## Drosophila melanogaster Cyp4s3 (Probable cytochrome P450 4s3)

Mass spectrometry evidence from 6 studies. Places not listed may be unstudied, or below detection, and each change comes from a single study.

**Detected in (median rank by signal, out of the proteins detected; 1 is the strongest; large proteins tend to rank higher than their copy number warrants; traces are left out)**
* prepupa | rank 970 of 6900 (1 study)
* larva | rank 860 of 5100 (2 studies, 450 to 1300)
* head | rank 3600 of 5800 (2 studies, 3100 to 4000)

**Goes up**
* Lsp2 knockdown vs control — Drosophila melanogaster prepupae — 1.7x (n=6)

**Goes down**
* POLγ exonuclease-deficient mtDNA mutator vs tamas wild-type control — fat body of third instar Drosophila melanogaster larvae — 2.1x (n=4)
* P. entomophila infection (16 h) vs uninfected — dissected guts of adult male Drosophila melanogaster — 2x (n=5)
* salm knockdown vs wild type — indirect flight muscles of adult Drosophila melanogaster — 2.1x (n=2)
* POLγ exonuclease-deficient mtDNA mutator vs tamas wild-type control — whole third instar Drosophila melanogaster larvae — 1.9x (n=4)